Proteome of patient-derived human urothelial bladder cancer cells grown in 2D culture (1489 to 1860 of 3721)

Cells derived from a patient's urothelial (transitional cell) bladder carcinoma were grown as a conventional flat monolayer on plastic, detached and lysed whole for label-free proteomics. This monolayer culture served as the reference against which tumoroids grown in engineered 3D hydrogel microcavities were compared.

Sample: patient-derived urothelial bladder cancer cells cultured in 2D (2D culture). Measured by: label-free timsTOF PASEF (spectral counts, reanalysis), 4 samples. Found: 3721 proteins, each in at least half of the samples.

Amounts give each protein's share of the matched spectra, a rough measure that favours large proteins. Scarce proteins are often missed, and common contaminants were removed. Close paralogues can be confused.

- NDUFB10 NADH dehydrogenase [ubiquinone] 1 beta subcomplex subunit 10 [O96000] [0.019%]
- OGT UDP-N-acetylglucosamine--peptide N-acetylglucosaminyltransferase 110 kDa subunit [O15294] [0.019%]
- PPIL1 Peptidyl-prolyl cis-trans isomerase-like 1 [Q9Y3C6] [0.019%]
- SRP14 Signal recognition particle 14 kDa protein [P37108] [0.019%]
- ARPC4 Actin-related protein 2/3 complex subunit 4 [P59998] [0.019%]
- PFN2 Profilin-2 [P35080] [0.019%]
- CD9 CD9 antigen [P21926] [0.019%]
- ATXN10 Ataxin-10 [Q9UBB4] [0.019%]
- AP1G1 AP-1 complex subunit gamma-1 [O43747] [0.019%]
- SQSTM1 Sequestosome-1 [Q13501] [0.019%]
- ILVBL 2-hydroxyacyl-CoA lyase 2 [A1L0T0] [0.019%]
- CTSA Lysosomal protective protein [P10619] [0.019%]
- RMDN3 Regulator of microtubule dynamics protein 3 [Q96TC7] [0.019%]
- STUB1 E3 ubiquitin-protein ligase CHIP [Q9UNE7] [0.019%]
- RHOA Transforming protein RhoA [P61586] [0.019%]
- RAB11FIP1 Rab11 family-interacting protein 1 [Q6WKZ4] [0.019%]
- RAC1 Ras-related C3 botulinum toxin substrate 1 [P63000] [0.019%]
- TJP2 Tight junction protein 2 [Q9UDY2] [0.019%]
- ASS1 Argininosuccinate synthase [P00966] [0.019%]
- INA Alpha-internexin [Q16352] [0.019%]
- DHRS7B Dehydrogenase/reductase SDR family member 7B [Q6IAN0] [0.019%]
- ADD1 Alpha-adducin [P35611] [0.019%]
- PTK2 Focal adhesion kinase 1 [Q05397] [0.019%]
- RPL7L1 Ribosomal protein uL30-like [Q6DKI1] [0.019%]
- NAXE NAD(P)H-hydrate epimerase [Q8NCW5] [0.019%]
- BCKDHA 2-oxoisovalerate dehydrogenase subunit alpha, mitochondrial [P12694] [0.019%]
- SUPT6H Transcription elongation factor SPT6 [Q7KZ85] [0.019%]
- NUDCD1 NudC domain-containing protein 1 [Q96RS6] [0.019%]
- MBOAT7 Membrane-bound acylglycerophosphatidylinositol O-acyltransferase MBOAT7 [Q96N66] [0.019%]
- PAFAH1B2 Platelet-activating factor acetylhydrolase IB subunit alpha2 [P68402] [0.019%]
- PIGT GPI-anchor transamidase component PIGT [Q969N2] [0.019%]
- PSMD10 26S proteasome non-ATPase regulatory subunit 10 [O75832] [0.019%]
- SF3B5 Splicing factor 3B subunit 5 [Q9BWJ5] [0.019%]
- MFN2 Mitofusin-2 [O95140] [0.019%]
- AKAP12 A-kinase anchor protein 12 [Q02952] [0.019%]
- GBA1 Lysosomal acid glucosylceramidase [P04062] [0.019%]
- AK4 Adenylate kinase 4, mitochondrial [P27144] [0.019%]
- WDR44 WD repeat-containing protein 44 [Q5JSH3] [0.019%]
- GYG1 Glycogenin-1 [P46976] [0.019%]
- XPO7 Exportin-7 [Q9UIA9] [0.019%]
- AACS Acetoacetyl-CoA synthetase [Q86V21] [0.019%]
- PDCD10 Programmed cell death protein 10 [Q9BUL8] [0.019%]
- MTCH1 Mitochondrial carrier homolog 1 [Q9NZJ7] [0.019%]
- SKIC8 Superkiller complex protein 8 [Q9GZS3] [0.019%]
- SLFN5 Schlafen family member 5 [Q08AF3] [0.019%]
- PRPF4 U4/U6 small nuclear ribonucleoprotein Prp4 [O43172] [0.019%]
- UBE2Z Ubiquitin-conjugating enzyme E2 Z [Q9H832] [0.019%]
- ISOC1 Isochorismatase domain-containing protein 1 [Q96CN7] [0.019%]
- ALDH16A1 Aldehyde dehydrogenase family 16 member A1 [Q8IZ83] [0.019%]
- IL1RN Interleukin-1 receptor antagonist protein [P18510] [0.019%]
- CUL3 Cullin-3 [Q13618] [0.019%]
- SNRPA U1 small nuclear ribonucleoprotein A [P09012] [0.019%]
- SCYL2 SCY1-like protein 2 [Q6P3W7] [0.019%]
- HSPA13 Heat shock 70 kDa protein 13 [P48723] [0.019%]
- SOAT1 Sterol O-acyltransferase 1 [P35610] [0.019%]
- H6PD GDH/6PGL endoplasmic bifunctional protein [O95479] [0.019%]
- PPP6C Serine/threonine-protein phosphatase 6 catalytic subunit [O00743] [0.019%]
- MRPL12 Large ribosomal subunit protein bL12m [P52815] [0.019%]
- LUC7L2 Putative RNA-binding protein Luc7-like 2 [Q9Y383] [0.019%]
- FAM50A Protein FAM50A [Q14320] [0.019%]
- UBLCP1 Ubiquitin-like domain-containing CTD phosphatase 1 [Q8WVY7] [0.019%]
- RPS6KA1 Ribosomal protein S6 kinase alpha-1 [Q15418] [0.019%]
- DDX47 Probable ATP-dependent RNA helicase DDX47 [Q9H0S4] [0.019%]
- L1RE1 LINE-1 retrotransposable element ORF1 protein [Q9UN81] [0.018%]
- SBDS Ribosome maturation protein SBDS [Q9Y3A5] [0.018%]
- SSBP1 Single-stranded DNA-binding protein, mitochondrial [Q04837] [0.018%]
- LYN Tyrosine-protein kinase Lyn [P07948] [0.018%]
- AIMP2 Aminoacyl tRNA synthase complex-interacting multifunctional protein 2 [Q13155] [0.018%]
- NT5C3A Cytosolic 5'-nucleotidase 3A [Q9H0P0] [0.018%]
- SDF2 Stromal cell-derived factor 2 [Q99470] [0.018%]
- ATP1B1 Sodium/potassium-transporting ATPase subunit beta-1 [P05026] [0.018%]
- HSPBP1 Hsp70-binding protein 1 [Q9NZL4] [0.018%]
- COX5A Cytochrome c oxidase subunit 5A, mitochondrial [P20674] [0.018%]
- DUT Deoxyuridine 5'-triphosphate nucleotidohydrolase, mitochondrial [P33316] [0.018%]
- PGRMC1 Membrane-associated progesterone receptor component 1 [O00264] [0.018%]
- SEPTIN11 Septin-11 [Q9NVA2] [0.018%]
- RAB8A Ras-related protein Rab-8A [P61006] [0.018%]
- HLA-A HLA class I histocompatibility antigen, A alpha chain [P04439] [0.018%]
- RNPS1 RNA-binding protein with serine-rich domain 1 [Q15287] [0.018%]
- MPST 3-mercaptopyruvate sulfurtransferase [P25325] [0.018%]
- GET4 Golgi to ER traffic protein 4 homolog [Q7L5D6] [0.018%]
- ARPC1B Actin-related protein 2/3 complex subunit 1B [O15143] [0.018%]
- GNAS Guanine nucleotide-binding protein G(s) subunit alpha isoforms short [P63092] [0.018%]
- HEBP1 Heme-binding protein 1 [Q9NRV9] [0.018%]
- COASY Bifunctional coenzyme A synthase [Q13057] [0.018%]
- SNW1 SNW domain-containing protein 1 [Q13573] [0.018%]
- MAGT1 Dolichyl-diphosphooligosaccharide--protein glycosyltransferase subunit MAGT1 [Q9H0U3] [0.018%]
- UTP18 U3 small nucleolar RNA-associated protein 18 homolog [Q9Y5J1] [0.018%]
- GAPVD1 GTPase-activating protein and VPS9 domain-containing protein 1 [Q14C86] [0.018%]
- AQR RNA helicase aquarius [O60306] [0.018%]
- PDP1 [Pyruvate dehydrogenase [acetyl-transferring]]-phosphatase 1, mitochondrial [Q9P0J1] [0.018%]
- EIF4H Eukaryotic translation initiation factor 4H [Q15056] [0.018%]
- DHCR7 7-dehydrocholesterol reductase [Q9UBM7] [0.018%]
- H3C1 Histone H3.1 [P68431] [0.018%]
- DCPS m7GpppX diphosphatase [Q96C86] [0.018%]
- PRPSAP1 Phosphoribosyl pyrophosphate synthase-associated protein 1 [Q14558] [0.018%]
- TBRG4 FAST kinase domain-containing protein 4 [Q969Z0] [0.018%]
- TEX10 Testis-expressed protein 10 [Q9NXF1] [0.018%]
- LIN7C Protein lin-7 homolog C [Q9NUP9] [0.018%]
- MPHOSPH10 U3 small nucleolar ribonucleoprotein protein MPP10 [O00566] [0.018%]
- DNAJC5 DnaJ homolog subfamily C member 5 [Q9H3Z4] [0.018%]
- METAP2 Methionine aminopeptidase 2 [P50579] [0.018%]
- A0A0B4J2D5 [0.018%]
- SPRYD4 SPRY domain-containing protein 4 [Q8WW59] [0.018%]
- CLNS1A Methylosome subunit pICln [P54105] [0.018%]
- NOL11 Nucleolar protein 11 [Q9H8H0] [0.018%]
- GRK2 Beta-adrenergic receptor kinase 1 [P25098] [0.018%]
- LPP Lipoma-preferred partner [Q93052] [0.018%]
- POLR2C DNA-directed RNA polymerase II subunit RPB3 [P19387] [0.018%]
- ACADS Short-chain specific acyl-CoA dehydrogenase, mitochondrial [P16219] [0.018%]
- PLCG1 1-phosphatidylinositol 4,5-bisphosphate phosphodiesterase gamma-1 [P19174] [0.018%]
- UBE2O (E3-independent) E2 ubiquitin-conjugating enzyme [Q9C0C9] [0.018%]
- IPO9 Importin-9 [Q96P70] [0.018%]
- PFDN6 Prefoldin subunit 6 [O15212] [0.018%]
- PRKAA1 5'-AMP-activated protein kinase catalytic subunit alpha-1 [Q13131] [0.018%]
- BMS1 Ribosome biogenesis protein BMS1 homolog [Q14692] [0.018%]
- TAF15 TATA-binding protein-associated factor 2N [Q92804] [0.018%]
- RRP9 U3 small nucleolar RNA-interacting protein 2 [O43818] [0.018%]
- PPCS Phosphopantothenate--cysteine ligase [Q9HAB8] [0.018%]
- RPF2 Ribosome production factor 2 homolog [Q9H7B2] [0.018%]
- PURB Transcriptional regulator protein Pur-beta [Q96QR8] [0.018%]
- MACROH2A2 Core histone macro-H2A.2 [Q9P0M6] [0.018%]
- CERS2 Ceramide synthase 2 [Q96G23] [0.018%]
- UTP4 U3 small nucleolar RNA-associated protein 4 homolog [Q969X6] [0.018%]
- YLPM1 YLP motif-containing protein 1 [P49750] [0.018%]
- NOL6 Nucleolar protein 6 [Q9H6R4] [0.018%]
- SEC13 Protein SEC13 homolog [P55735] [0.018%]
- CAV1 Caveolin-1 [Q03135] [0.017%]
- CIAPIN1 Anamorsin [Q6FI81] [0.017%]
- ELP1 Elongator complex protein 1 [O95163] [0.017%]
- TUBA4A Tubulin alpha-4A chain [P68366] [0.017%]
- FUCA1 Tissue alpha-L-fucosidase [P04066] [0.017%]
- SARNP SAP domain-containing ribonucleoprotein [P82979] [0.017%]
- RAP1BL Ras-related protein Rap-1b-like protein [A6NIZ1] [0.017%]
- SLIRP SRA stem-loop-interacting RNA-binding protein, mitochondrial [Q9GZT3] [0.017%]
- RANBP1 Ran-specific GTPase-activating protein [P43487] [0.017%]
- FAHD1 Oxaloacetate tautomerase FAHD1, mitochondrial [Q6P587] [0.017%]
- CXADR Coxsackievirus and adenovirus receptor [P78310] [0.017%]
- WDR77 Methylosome protein WDR77 [Q9BQA1] [0.017%]
- FAM98B Protein FAM98B [Q52LJ0] [0.017%]
- ATP5MK ATP synthase F(0) complex subunit k, mitochondrial [Q96IX5] [0.017%]
- PON2 Serum paraoxonase/arylesterase 2 [Q15165] [0.017%]
- MRPL21 Large ribosomal subunit protein bL21m [Q7Z2W9] [0.017%]
- EIF1 Eukaryotic translation initiation factor 1 [P41567] [0.017%]
- ADPRS ADP-ribosylhydrolase ARH3 [Q9NX46] [0.017%]
- LSM14B Protein LSM14 homolog B [Q9BX40] [0.017%]
- BID BH3-interacting domain death agonist [P55957] [0.017%]
- DUSP3 Dual specificity protein phosphatase 3 [P51452] [0.017%]
- SMN1 Survival motor neuron protein [Q16637] [0.017%]
- MTPN Myotrophin [P58546] [0.017%]
- PRPF3 U4/U6 small nuclear ribonucleoprotein Prp3 [O43395] [0.017%]
- CDK11B Cyclin-dependent kinase 11B [P21127] [0.017%]
- RPS27 Small ribosomal subunit protein eS27 [P42677] [0.017%]
- PLOD3 Multifunctional procollagen lysine hydroxylase and glycosyltransferase LH3 [O60568] [0.017%]
- CSNK2B Casein kinase II subunit beta [P67870] [0.017%]
- AATF Protein AATF [Q9NY61] [0.017%]
- NIP7 60S ribosome subunit biogenesis protein NIP7 homolog [Q9Y221] [0.017%]
- RPL14 Large ribosomal subunit protein eL14 [P50914] [0.017%]
- EBP 3-beta-hydroxysteroid-Delta(8),Delta(7)-isomerase [Q15125] [0.017%]
- TXN Thioredoxin [P10599] [0.017%]
- RPL34 Large ribosomal subunit protein eL34 [P49207] [0.017%]
- CP Ceruloplasmin [P00450] [0.017%]
- PPIL3 Peptidyl-prolyl cis-trans isomerase-like 3 [Q9H2H8] [0.017%]
- ATXN2 Ataxin-2 [Q99700] [0.017%]
- SURF4 Surfeit locus protein 4 [O15260] [0.017%]
- ANAPC7 Anaphase-promoting complex subunit 7 [Q9UJX3] [0.017%]
- PAK1IP1 p21-activated protein kinase-interacting protein 1 [Q9NWT1] [0.017%]
- BOP1 Ribosome biogenesis protein BOP1 [Q14137] [0.017%]
- ARG2 Arginase-2, mitochondrial [P78540] [0.017%]
- VAMP8 Vesicle-associated membrane protein 8 [Q9BV40] [0.017%]
- DFFA DNA fragmentation factor subunit alpha [O00273] [0.017%]
- TECR Very-long-chain enoyl-CoA reductase [Q9NZ01] [0.017%]
- DAP3 Small ribosomal subunit protein mS29 [P51398] [0.017%]
- CRK Adapter molecule crk [P46108] [0.017%]
- EDF1 Endothelial differentiation-related factor 1 [O60869] [0.017%]
- NFS1 Cysteine desulfurase [Q9Y697] [0.017%]
- TRMT10C tRNA methyltransferase 10 homolog C [Q7L0Y3] [0.017%]
- MRPS31 Small ribosomal subunit protein mS31 [Q92665] [0.017%]
- COPS7A COP9 signalosome complex subunit 7a [Q9UBW8] [0.017%]
- FKBP1A Peptidyl-prolyl cis-trans isomerase FKBP1A [P62942] [0.017%]
- MIX23 Protein MIX23 [Q4VC31] [0.017%]
- NDUFA13 NADH dehydrogenase [ubiquinone] 1 alpha subcomplex subunit 13 [Q9P0J0] [0.017%]
- RER1 Protein RER1 [O15258] [0.017%]
- SLC25A1 Tricarboxylate transport protein, mitochondrial [P53007] [0.017%]
- NAA50 N-alpha-acetyltransferase 50 [Q9GZZ1] [0.017%]
- NQO2 Ribosyldihydronicotinamide dehydrogenase [quinone] [P16083] [0.017%]
- NUP160 Nuclear pore complex protein Nup160 [Q12769] [0.017%]
- PPP1R2 Protein phosphatase inhibitor 2 [P41236] [0.017%]
- EXOSC10 Exosome complex component 10 [Q01780] [0.017%]
- CHMP4B Charged multivesicular body protein 4b [Q9H444] [0.017%]
- NME3 Nucleoside diphosphate kinase 3 [Q13232] [0.017%]
- NACA Nascent polypeptide-associated complex subunit alpha, muscle-specific form [E9PAV3] [0.017%]
- TIAL1 Nucleolysin TIAR [Q01085] [0.017%]
- RMDN1 Regulator of microtubule dynamics protein 1 [Q96DB5] [0.017%]
- MEAK7 MTOR-associated protein MEAK7 [Q6P9B6] [0.017%]
- CHERP Calcium homeostasis endoplasmic reticulum protein [Q8IWX8] [0.017%]
- MESD LRP chaperone MESD [Q14696] [0.017%]
- PCNP PEST proteolytic signal-containing nuclear protein [Q8WW12] [0.017%]
- ANP32E Acidic leucine-rich nuclear phosphoprotein 32 family member E [Q9BTT0] [0.017%]
- LNPK Endoplasmic reticulum junction formation protein lunapark [Q9C0E8] [0.017%]
- NCAPD2 Condensin complex subunit 1 [Q15021] [0.017%]
- SCAF4 SR-related and CTD-associated factor 4 [O95104] [0.017%]
- GFM2 Ribosome-releasing factor 2, mitochondrial [Q969S9] [0.017%]
- CES2 Cocaine esterase [O00748] [0.017%]
- PGLS 6-phosphogluconolactonase [O95336] [0.017%]
- TIPRL TIP41-like protein [O75663] [0.017%]
- SNX12 Sorting nexin-12 [Q9UMY4] [0.017%]
- MRPS7 Small ribosomal subunit protein uS7m [Q9Y2R9] [0.017%]
- MRPL13 Large ribosomal subunit protein uL13m [Q9BYD1] [0.017%]
- TSN Translin [Q15631] [0.017%]
- MRPL9 Large ribosomal subunit protein bL9m [Q9BYD2] [0.017%]
- AP1M1 AP-1 complex subunit mu-1 [Q9BXS5] [0.017%]
- MANF Mesencephalic astrocyte-derived neurotrophic factor [P55145] [0.017%]
- BCAP29 B-cell receptor-associated protein 29 [Q9UHQ4] [0.017%]
- VPS45 Vacuolar protein sorting-associated protein 45 [Q9NRW7] [0.017%]
- TXLNA Alpha-taxilin [P40222] [0.017%]
- OAS3 2'-5'-oligoadenylate synthase 3 [Q9Y6K5] [0.017%]
- NT5C2 Cytosolic purine 5'-nucleotidase [P49902] [0.016%]
- ACOX3 Peroxisomal acyl-coenzyme A oxidase 3 [O15254] [0.016%]
- BAG5 BAG family molecular chaperone regulator 5 [Q9UL15] [0.016%]
- TBL2 Transducin beta-like protein 2 [Q9Y4P3] [0.016%]
- LUC7L3 Luc7-like protein 3 [O95232] [0.016%]
- EXOC3 Exocyst complex component 3 [O60645] [0.016%]
- BPNT2 Golgi-resident adenosine 3',5'-bisphosphate 3'-phosphatase [Q9NX62] [0.016%]
- DPM1 Dolichol-phosphate mannosyltransferase subunit 1 [O60762] [0.016%]
- PPFIA1 Liprin-alpha-1 [Q13136] [0.016%]
- RPS15 Small ribosomal subunit protein uS19 [P62841] [0.016%]
- TARDBP TAR DNA-binding protein 43 [Q13148] [0.016%]
- DDX54 ATP-dependent RNA helicase DDX54 [Q8TDD1] [0.016%]
- DNTTIP2 Deoxynucleotidyltransferase terminal-interacting protein 2 [Q5QJE6] [0.016%]
- NRAS GTPase NRas [P01111] [0.016%]
- SEH1L Nucleoporin SEH1 [Q96EE3] [0.016%]
- MCMBP Mini-chromosome maintenance complex-binding protein [Q9BTE3] [0.016%]
- POFUT2 GDP-fucose protein O-fucosyltransferase 2 [Q9Y2G5] [0.016%]
- PARP4 Protein mono-ADP-ribosyltransferase PARP4 [Q9UKK3] [0.016%]
- FAF1 FAS-associated factor 1 [Q9UNN5] [0.016%]
- PEPD Xaa-Pro dipeptidase [P12955] [0.016%]
- WRNIP1 ATPase WRNIP1 [Q96S55] [0.016%]
- SOD1 Superoxide dismutase [Cu-Zn] [P00441] [0.016%]
- PDS5B Sister chromatid cohesion protein PDS5 homolog B [Q9NTI5] [0.016%]
- NUP35 Nucleoporin NUP35 [Q8NFH5] [0.016%]
- DEGS1 Sphingolipid delta(4)-desaturase DES1 [O15121] [0.016%]
- RETREG3 Reticulophagy regulator 3 [Q86VR2] [0.016%]
- CAB39 Calcium-binding protein 39 [Q9Y376] [0.016%]
- PPP1R7 Protein phosphatase 1 regulatory subunit 7 [Q15435] [0.016%]
- SRPRB Signal recognition particle receptor subunit beta [Q9Y5M8] [0.016%]
- SCARB1 Scavenger receptor class B member 1 [Q8WTV0] [0.016%]
- MRPL37 Large ribosomal subunit protein mL37 [Q9BZE1] [0.016%]
- SRSF4 Serine/arginine-rich splicing factor 4 [Q08170] [0.016%]
- LYPLA2 Acyl-protein thioesterase 2 [O95372] [0.016%]
- NDUFB5 NADH dehydrogenase [ubiquinone] 1 beta subcomplex subunit 5, mitochondrial [O43674] [0.016%]
- UBA3 NEDD8-activating enzyme E1 catalytic subunit [Q8TBC4] [0.016%]
- DNMT1 DNA (cytosine-5)-methyltransferase 1 [P26358] [0.016%]
- H1-10 Histone H1.10 [Q92522] [0.016%]
- TCERG1 Transcription elongation regulator 1 [O14776] [0.016%]
- BAX Apoptosis regulator BAX [Q07812] [0.016%]
- ACOT13 Acyl-coenzyme A thioesterase 13 [Q9NPJ3] [0.016%]
- TMEM33 Transmembrane protein 33 [P57088] [0.016%]
- VTA1 Vacuolar protein sorting-associated protein VTA1 homolog [Q9NP79] [0.016%]
- IVD Isovaleryl-CoA dehydrogenase, mitochondrial [P26440] [0.016%]
- MRPS9 Small ribosomal subunit protein uS9m [P82933] [0.016%]
- TRMT61A tRNA (adenine(58)-N(1))-methyltransferase catalytic subunit TRMT61A [Q96FX7] [0.016%]
- SERPINB2 Plasminogen activator inhibitor 2 [P05120] [0.016%]
- CUL4B Cullin-4B [Q13620] [0.016%]
- PXN Paxillin [P49023] [0.016%]
- PRPF19 Pre-mRNA-processing factor 19 [Q9UMS4] [0.016%]
- DDI2 Protein DDI1 homolog 2 [Q5TDH0] [0.016%]
- ATP6AP2 Renin receptor [O75787] [0.016%]
- MAP2K2 Dual specificity mitogen-activated protein kinase kinase 2 [P36507] [0.016%]
- KIAA1217 Sickle tail protein homolog [Q5T5P2] [0.016%]
- MRE11 Double-strand break repair protein MRE11 [P49959] [0.016%]
- WDR75 WD repeat-containing protein 75 [Q8IWA0] [0.016%]
- TBK1 Serine/threonine-protein kinase TBK1 [Q9UHD2] [0.016%]
- MRPL11 Large ribosomal subunit protein uL11m [Q9Y3B7] [0.016%]
- RAI14 Ankycorbin [Q9P0K7] [0.016%]
- SKP1 S-phase kinase-associated protein 1 [P63208] [0.016%]
- ACACA Acetyl-CoA carboxylase 1 [Q13085] [0.016%]
- PPP6R1 Serine/threonine-protein phosphatase 6 regulatory subunit 1 [Q9UPN7] [0.016%]
- BAZ1B Tyrosine-protein kinase BAZ1B [Q9UIG0] [0.016%]
- CLPTM1L Lipid scramblase CLPTM1L [Q96KA5] [0.016%]
- YKT6 Synaptobrevin homolog YKT6 [O15498] [0.016%]
- FAH Fumarylacetoacetase [P16930] [0.016%]
- GNL3 Guanine nucleotide-binding protein-like 3 [Q9BVP2] [0.016%]
- NPTN Neuroplastin [Q9Y639] [0.016%]
- APOL1 Apolipoprotein L1 [O14791] [0.016%]
- LYPLA1 Acyl-protein thioesterase 1 [O75608] [0.016%]
- PDAP1 28 kDa heat- and acid-stable phosphoprotein [Q13442] [0.016%]
- PLS1 Plastin-1 [Q14651] [0.016%]
- NXF1 Nuclear RNA export factor 1 [Q9UBU9] [0.016%]
- NUP43 Nucleoporin Nup43 [Q8NFH3] [0.016%]
- RCOR1 REST corepressor 1 [Q9UKL0] [0.016%]
- XPOT Exportin-T [O43592] [0.016%]
- SH3BGRL3 SH3 domain-binding glutamic acid-rich-like protein 3 [Q9H299] [0.016%]
- RPA2 Replication protein A 32 kDa subunit [P15927] [0.016%]
- MSH2 DNA mismatch repair protein Msh2 [P43246] [0.016%]
- DHCR24 Delta(24)-sterol reductase [Q15392] [0.016%]
- CPSF6 Cleavage and polyadenylation specificity factor subunit 6 [Q16630] [0.016%]
- RAB6A Ras-related protein Rab-6A [P20340] [0.016%]
- SPATS2L SPATS2-like protein [Q9NUQ6] [0.016%]
- PGM3 Phosphoacetylglucosamine mutase [O95394] [0.015%]
- PBDC1 Protein PBDC1 [Q9BVG4] [0.015%]
- ZPR1 Zinc finger protein ZPR1 [O75312] [0.015%]
- SDC1 Syndecan-1 [P18827] [0.015%]
- THOC3 THO complex subunit 3 [Q96J01] [0.015%]
- AP1S1 AP-1 complex subunit sigma-1A [P61966] [0.015%]
- SCRN1 Secernin-1 [Q12765] [0.015%]
- GSTZ1 Maleylacetoacetate isomerase [O43708] [0.015%]
- CLUH Clustered mitochondria protein homolog [O75153] [0.015%]
- AAMP Angio-associated migratory cell protein [Q13685] [0.015%]
- DERA Deoxyribose-phosphate aldolase [Q9Y315] [0.015%]
- CSTF1 Cleavage stimulation factor subunit 1 [Q05048] [0.015%]
- KPNA6 Importin subunit alpha-7 [O60684] [0.015%]
- PLEK2 Pleckstrin-2 [Q9NYT0] [0.015%]
- RRAS Ras-related protein R-Ras [P10301] [0.015%]
- SF3A2 Splicing factor 3A subunit 2 [Q15428] [0.015%]
- PRKAG1 5'-AMP-activated protein kinase subunit gamma-1 [P54619] [0.015%]
- AHCYL2 Adenosylhomocysteinase 3 [Q96HN2] [0.015%]
- ATP13A1 Endoplasmic reticulum transmembrane helix translocase [Q9HD20] [0.015%]
- PDXDC1 Pyridoxal-dependent decarboxylase domain-containing protein 1 [Q6P996] [0.015%]
- IKBIP Inhibitor of nuclear factor kappa-B kinase-interacting protein [Q70UQ0] [0.015%]
- RRS1 Ribosome biogenesis regulatory protein homolog [Q15050] [0.015%]
- IPO8 Importin-8 [O15397] [0.015%]
- CELF1 CUGBP Elav-like family member 1 [Q92879] [0.015%]
- SPANXB1 Sperm protein associated with the nucleus on the X chromosome B1 [Q9NS25] [0.015%]
- NCSTN Nicastrin [Q92542] [0.015%]
- TMED4 Transmembrane emp24 domain-containing protein 4 [Q7Z7H5] [0.015%]
- RDH11 Retinol dehydrogenase 11 [Q8TC12] [0.015%]
- PPP4R3A Serine/threonine-protein phosphatase 4 regulatory subunit 3A [Q6IN85] [0.015%]
- PRP4K Serine/threonine-protein kinase PRP4 homolog [Q13523] [0.015%]
- TELO2 Telomere length regulation protein TEL2 homolog [Q9Y4R8] [0.015%]
- RTF1 RNA polymerase-associated protein RTF1 homolog [Q92541] [0.015%]
- CYP51A1 Lanosterol 14-alpha demethylase [Q16850] [0.015%]
- TUBG1 Tubulin gamma-1 chain [P23258] [0.015%]
- SEPTIN8 Septin-8 [Q92599] [0.015%]
- ARMC10 Armadillo repeat-containing protein 10 [Q8N2F6] [0.015%]
- CPSF7 Cleavage and polyadenylation specificity factor subunit 7 [Q8N684] [0.015%]
- MRPS25 Small ribosomal subunit protein mS25 [P82663] [0.015%]
- FDPS Farnesyl pyrophosphate synthase [P14324] [0.015%]
- RAB18 Ras-related protein Rab-18 [Q9NP72] [0.015%]
- CUL1 Cullin-1 [Q13616] [0.015%]
- SH3KBP1 SH3 domain-containing kinase-binding protein 1 [Q96B97] [0.015%]
- SMARCE1 SWI/SNF-related matrix-associated actin-dependent regulator of chromatin subfamily E member 1 [Q969G3] [0.015%]
- OSBPL3 Oxysterol-binding protein-related protein 3 [Q9H4L5] [0.015%]
- TUBB6 Tubulin beta-6 chain [Q9BUF5] [0.015%]
- PUS1 Pseudouridylate synthase 1 homolog [Q9Y606] [0.015%]
- MTA2 Metastasis-associated protein MTA2 [O94776] [0.015%]
- FAHD2A Oxaloacetate tautomerase FAHD2A, mitochondrial [Q96GK7] [0.015%]
- MRPS35 Small ribosomal subunit protein mS35 [P82673] [0.015%]
- PTPN12 Tyrosine-protein phosphatase non-receptor type 12 [Q05209] [0.015%]
- PSMG1 Proteasome assembly chaperone 1 [O95456] [0.015%]
- PAPSS1 Bifunctional 3'-phosphoadenosine 5'-phosphosulfate synthase 1 [O43252] [0.015%]
- NEDD8 Ubiquitin-like protein NEDD8 [Q15843] [0.015%]
- SRSF7 Serine/arginine-rich splicing factor 7 [Q16629] [0.015%]
- PPP1R13L RelA-associated inhibitor [Q8WUF5] [0.015%]
- MTA1 Metastasis-associated protein MTA1 [Q13330] [0.014%]
- XAB2 Pre-mRNA-splicing factor SYF1 [Q9HCS7] [0.014%]
- ALYREF THO complex subunit 4 [Q86V81] [0.014%]
- CORO2A Coronin-2A [Q92828] [0.014%]
- F11R Junctional adhesion molecule A [Q9Y624] [0.014%]
- PUM1 Pumilio homolog 1 [Q14671] [0.014%]
- ERLEC1 Endoplasmic reticulum lectin 1 [Q96DZ1] [0.014%]
- PSIP1 PC4 and SFRS1-interacting protein [O75475] [0.014%]
- MEMO1 Protein MEMO1 [Q9Y316] [0.014%]
- SELENOT Thioredoxin reductase-like selenoprotein T [P62341] [0.014%]
- PSMB8 Proteasome subunit beta type-8 [P28062] [0.014%]
- ADI1 Acireductone dioxygenase [Q9BV57] [0.014%]
- UBE2I SUMO-conjugating enzyme UBC9 [P63279] [0.014%]
- NUTF2 Nuclear transport factor 2 [P61970] [0.014%]
- CPSF3 Cleavage and polyadenylation specificity factor subunit 3 [Q9UKF6] [0.014%]
- DHRS3 Short-chain dehydrogenase/reductase 3 [O75911] [0.014%]
- LAMC1 Laminin subunit gamma-1 [P11047] [0.014%]
- GPX4 Phospholipid hydroperoxide glutathione peroxidase GPX4 [P36969] [0.014%]